C-X-C chemokine receptor type 4 (Cxcr4), Mus musculus [P70658]

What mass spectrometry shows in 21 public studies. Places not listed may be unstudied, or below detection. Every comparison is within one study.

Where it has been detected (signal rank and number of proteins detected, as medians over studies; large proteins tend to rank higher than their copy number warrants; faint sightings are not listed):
• hematopoietic progenitor cells | rank 2300 of 6600 (1 study)
• Th2 cells | rank 3100 of 7100 (1 study)
• spinal cord macrophages | rank 3500 of 8400 (1 study)
• thymus | rank 2500 of 3500 (1 study)
• spinal cord stem cell cultures | rank 4400 of 7700 (1 study)
• bone marrow inflammatory monocytes | rank 4300 of 6700 (1 study)
• lung | rank 4400 of 6600 (1 study)
• cultured microglia | rank 4700 of 7000 (1 study)
• spleen | rank 5300 of 8100 (3 studies, 5000 to 5400)

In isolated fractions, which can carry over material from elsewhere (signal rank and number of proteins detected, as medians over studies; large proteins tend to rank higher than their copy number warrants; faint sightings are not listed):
• M1 myeloid leukemia cells, cell surface | rank 82 of 800 (1 study)

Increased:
• Myc knockout vs control [splenic follicular B cells from mice, sorted and activated in culture with anti-IgM and IL-4 for 24 h]: 1.6-fold (n=3)
• MYCi361 vs untreated, both activated [primary B cells from mouse lymph nodes]: 4.4-fold (n=3)
• activated vs naive [primary B cells from mouse lymph nodes]: quantified only in Activated control (n=3)
• Dot1l knockout vs wild type [mouse CD8 T cells activated and expanded in culture for 8 days]: 1.6-fold (n=4)
• day 4 neutrophils vs day 0 progenitors, control cells [neutrophils differentiated from mouse Hoxb8 cells for 4 days vs mouse Hoxb8 cell-derived progenitors, before differentiation]: 3.8-fold (n=3)
• pirfenidone vs vehicle in Nedd4-2 conditional knockout mice [lungs of adult mice with doxycycline-inducible Nedd4-2 deletion in lung epithelial cells and littermate controls]: 1.6-fold (n=8)
• hypoxia vs normoxia, wild type [murine T cells]: 3.5-fold (n=4)

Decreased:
• Spg11 knockout vs wild type, both after LPS priming and intracellular LPS [20,000×g organelle pellet of bone marrow-derived macrophages from mice]: 1.9-fold (n=4)
• CD3/CD28 activation for 24 h vs non-stimulated, empty vector [primary CD4+ T cells from mice transduced with an empty vector]: 3-fold (n=4)
• CD3/CD28 activation for 48 h vs non-stimulated, empty vector [primary CD4+ T cells from mice transduced with an empty vector]: 2.4-fold (n=4)
• CD3/CD28 stimulation for 48 h vs not stimulated, Foxk1 knockout [CD8+ T cells from wild-type mice]: quantified only in KO unstimulated (n=4)
• Usp30 knockout vs wild type, IL-2 maintained [in vitro activated cytotoxic T lymphocytes from mouse, maintained in IL-2]: 2.6-fold (n=4)
• Usp30 knockout vs wild type, both restimulated with anti-CD3 for 4.5 h plus cycloheximide [in vitro activated cytotoxic T lymphocytes from mouse, maintained in IL-2]: 2.7-fold (n=4)
• anti-CD3 restimulation (4.5 h) vs IL-2 maintained unstimulated, both untreated [mouse cytotoxic T lymphocytes (CD8+ effector T cells) expanded in culture]: 2.2-fold (n=4)
• 4 weeks vs 1 week of age [spleen of C57BL/6J mice]: 1.6-fold (n=10)

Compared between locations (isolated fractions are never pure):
• thymus vs spleen [Mus musculus]: 4.2-fold higher (n=3)

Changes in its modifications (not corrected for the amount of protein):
• S326 phosphorylation (P70658): ruxolitinib and EPO vs EPO alone, wild-type JAK2 [mouse Ba/F3 pro-B cells expressing JAK2]: 2.1-fold lower (n=4)